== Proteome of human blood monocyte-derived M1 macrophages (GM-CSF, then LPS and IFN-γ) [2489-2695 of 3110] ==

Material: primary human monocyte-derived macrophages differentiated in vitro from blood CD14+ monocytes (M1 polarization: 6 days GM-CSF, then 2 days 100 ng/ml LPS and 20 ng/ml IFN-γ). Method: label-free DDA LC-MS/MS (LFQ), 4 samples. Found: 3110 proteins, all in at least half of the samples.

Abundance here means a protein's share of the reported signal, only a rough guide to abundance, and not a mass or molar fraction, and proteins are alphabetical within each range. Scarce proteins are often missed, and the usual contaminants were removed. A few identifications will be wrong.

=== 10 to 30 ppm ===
• ABCF2
• ACADSB
• ADO
• ALDH6A1
• ALDOC
• ANKLE2
• ANKRD13A
• ANXA3
• AP5S1
• APIP
• ARHGAP4
• ARHGEF11
• ARHGEF7
• ATAD1
• ATL1
• ATP2C1
• BACC1
• BMP2K
• BZW2
• C18orf32
• C1QB
• CASP4
• CASP7
• CCDC51
• CCDC93
• CD14
• CD1C
• CHMP1A
• CMTM3
• CNOT1
• CPSF1
• CPSF2
• CRELD2
• CRLF3
• CRYL1
• CSGALNACT2
• CTNNA1
• CTTN
• CUL3
• CZIB
• DDI2
• DDX18
• DEGS1
• DIP2B
• DOCK11
• DTYMK
• ECI2
• EFR3A
• ENSA
• ERAP2
• ERBIN
• FAM114A2
• FAM91A1
• FNTA
• FYB1
• GALNT12
• GGA1
• GHDC
• GIT1
• GMPPA
• GMPS
• GNA11
• GOLIM4
• GSTT1
• GTPBP1
• HINT3
• HNRNPLL
• IDE
• IFI44
• IGFLR1
• INPP5K
• IPO9
• IRF4
• ISYNA1
• ITGA6
• ITSN2
• IWS1
• KIAA0930
• KIAA2013
• LAD1
• LAMTOR4
• LANCL2
• LPCAT1
• LSM12
• LYRM7
• MAIP1
• MCCC1
• MECP2
• METAP1
• MINK1
• MMP9
• MRPL15
• MRPL2
• MRPL38
• MRPL4
• MRPL44
• MRPL46
• MRPL47
• MRPL49
• MRPL53
• MRPL9
• MRPS23
• MRPS9
• MT-CYB
• MT2A/MT1X/MT1G
• MTHFD1L
• MYBBP1A
• MYD88
• NAA10
• NAA50
• NADK2
• NASP
• NBAS
• NCK1
• NDUFB11
• NFKBIE
• NHLRC3
• NHP2
• NIT1
• NOC2L
• NQO2
• NR4A3
• NRBP1
• NUBP2
• NUP153
• NUP160
• NUP50
• OSBP
• OSBPL11
• OTULINL
• PAIP1
• PARP12
• PDLIM7
• PDS5A
• PDXDC1
• PEX16
• PFDN5
• PFDN6
• PHACTR4
• PISD
• PMM2
• POFUT1
• PPM1A
• PPM1F
• PPM1G
• PRKAA1
• PRKAG1
• PRKCA
• PRKRA
• PSMB5
• PSMF1
• PXN
• RAB5IF
• RABL6
• RAD21
• RMDN2
• RPE
• RPS4Y1
• SARS2
• SART1
• SBDS
• SEMA4A
• SF3B4
• SLC12A6
• SLC17A5
• SLC2A3/SLC2A14
• SLC33A1
• SLC38A7
• SLC44A1
• SLC67A1
• SNF8
• SPINT1
• SRP9
• STAM
• STX6
• SULT1A4/SULT1A3
• SVIL
• SYMPK
• SYNGR1
• TACO1
• TBC1D5
• TBC1D9B
• TBL1XR1
• THUMPD1
• TIMM13
• TIMMDC1
• TIPRL
• TM6SF1
• TMBIM6
• TMEM106A
• TMEM147
• TMEM245
• TMEM41B
• TNFAIP3
• TNIP1
• TOMM34
• TRAPPC1
• TRAPPC12
• TRIOBP
• UAP1L1
• UBTF
• UEVLD
• UMPS
• UQCR10
• WDR5
• XRN1
• ZFR